== 5-Valerolactone ==

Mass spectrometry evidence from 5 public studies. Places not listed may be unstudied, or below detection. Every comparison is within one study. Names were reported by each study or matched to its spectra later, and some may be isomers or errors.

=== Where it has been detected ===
blood serum (Homo sapiens) [1 study]
cecal contents (Mus musculus) [1 study]
cecal contents (Mus musculus with Bacteroides thetaiotaomicron with Collinsella aerofaciens with Eubacterium rectale with Parabacteroides distasonis with Edwardsiella tarda) [1 study]
cecal contents (Mus musculus with Bacteroides thetaiotaomicron with Collinsella aerofaciens with Eubacterium rectale with Parabacteroides distasonis with Edwardsiella tarda with Clostridium sporogenes) [1 study]
cecal contents (Mus musculus with Bacteroides thetaiotaomicron) [1 study]
cecal contents (Mus musculus with Clostridium sporogenes) [1 study]
cecal contents (Mus musculus with Citrobacter portucalensis) [1 study]
feces (Mus musculus) [1 study]
feces (Mus musculus with Bacteroides thetaiotaomicron with Collinsella aerofaciens with Eubacterium rectale with Parabacteroides distasonis with Edwardsiella tarda) [1 study]
feces (Mus musculus with Bacteroides thetaiotaomicron with Collinsella aerofaciens with Eubacterium rectale with Parabacteroides distasonis with Edwardsiella tarda with Clostridium sporogenes) [1 study]
feces (Mus musculus with Bacteroides thetaiotaomicron) [1 study]
feces (Mus musculus with Clostridium sporogenes) [1 study]
feces (Mus musculus with Anaerostipes sp.) [1 study]
feces (Mus musculus with Citrobacter portucalensis) [1 study]
blood serum (Mus musculus) [1 study]
blood serum (Mus musculus with Bacteroides thetaiotaomicron with Collinsella aerofaciens with Eubacterium rectale with Parabacteroides distasonis with Edwardsiella tarda) [1 study]
blood serum (Mus musculus with Bacteroides thetaiotaomicron with Collinsella aerofaciens with Eubacterium rectale with Parabacteroides distasonis with Edwardsiella tarda with Clostridium sporogenes) [1 study]
urine (Mus musculus with Citrobacter portucalensis) [1 study]
hypothalamus neurons (Mus musculus) [1 study]
blood plasma (Mus musculus) [1 study]
extraocular muscle (Mus musculus) [1 study]

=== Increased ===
conventional microbiota vs germ-free [cecal contents of adult male Swiss Webster mice]: 3.8-fold (n=3)
conventional microbiota vs germ-free [feces of adult male Swiss Webster mice]: 1.9-fold (n=3)